Title: Myl1 – Myosin light chain 1/3, skeletal muscle isoform, Rattus norvegicus

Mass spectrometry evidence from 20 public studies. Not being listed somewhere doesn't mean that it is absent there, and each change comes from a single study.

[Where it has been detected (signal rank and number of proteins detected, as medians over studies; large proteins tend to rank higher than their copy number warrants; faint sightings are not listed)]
• skeletal muscle  #5 of 2600 (2 studies, 4 to 6)
• tibialis anterior muscle  #4 of 640 (1 study)
• muscle  #7 of 1400 (1 study)
• plantaris muscle  #10 of 1100 (1 study)
• gastrocnemius muscle  #9 of 400 (1 study)
• cochlea  #63 of 2000 (1 study)
• cerebrospinal fluid  #100 of 990 (1 study)
• heart  #1100 of 3300 (4 studies, 280 to 4100)
• biotube graft  #870 of 1600 (1 study)
• spinal dorsal horn  #1100 of 1700 (1 study)
• spinal cord  #1900 of 4600 (2 studies, 1400 to 2400)
• liver  #2100 of 3700 (1 study)
• heart left ventricle  #2100 of 3300 (1 study)
• left atrium  #3300 of 5600 (1 study)
• right atrium  #3500 of 5700 (1 study)

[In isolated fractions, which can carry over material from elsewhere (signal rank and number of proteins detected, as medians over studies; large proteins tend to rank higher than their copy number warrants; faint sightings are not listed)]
• liver, microsomes  #840 of 5400 (1 study)

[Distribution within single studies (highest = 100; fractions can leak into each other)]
• skeletal muscle 100, heart 2, brain 1, liver 1, down to kidney 1
• skeletal muscle 100, kidney 1, lung 1, testis 1

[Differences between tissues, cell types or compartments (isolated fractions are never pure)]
• femoral bone tissue of rats; defect callus with scaffold vs contralateral bone, diabetic rats, 21 days: 2.2× higher (n=4)
• heart tissue of rats; left atrium vs left ventricle: quantified only in left atrium (n=3)
• Rattus norvegicus; lung vs kidney: 12× lower (n=4)
• Rattus norvegicus; skeletal muscle vs liver, both fresh frozen: 1100× higher (n=4)
• heart tissue of rats; right atrium vs right ventricle: quantified only in right atrium (n=3)
• Rattus norvegicus; skeletal muscle vs heart: 45× higher (n=8, technical repeats)
• Rattus norvegicus; leg muscle vs kidney: 1300× higher (n=4)
• Rattus norvegicus; testis vs kidney: 15× lower (n=4)